amiE (Aliphatic amidase) in Helicobacter pylori

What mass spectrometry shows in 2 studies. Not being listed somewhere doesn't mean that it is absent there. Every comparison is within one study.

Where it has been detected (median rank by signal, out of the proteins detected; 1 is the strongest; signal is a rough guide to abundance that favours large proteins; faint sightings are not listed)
* cultured cells | rank 100 of 1100 (2 studies, 46 to 160)

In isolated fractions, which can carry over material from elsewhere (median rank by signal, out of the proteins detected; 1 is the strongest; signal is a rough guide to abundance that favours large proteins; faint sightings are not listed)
* cultured cells, shaving supernatant | rank 11 of 800 (1 study)

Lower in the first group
* trypsin shaving vs no trypsin, 10 min, unfixed cells [shaving supernatant of live Helicobacter pylori strain J99 cells]: 2× (n=4)
* trypsin shaving vs no trypsin, 20 min, unfixed cells [shaving supernatant of live Helicobacter pylori strain J99 cells]: 2.3× (n=4)
* trypsin shaving vs no trypsin, 30 min, unfixed cells [shaving supernatant of live Helicobacter pylori strain J99 cells]: 1.9× (n=4)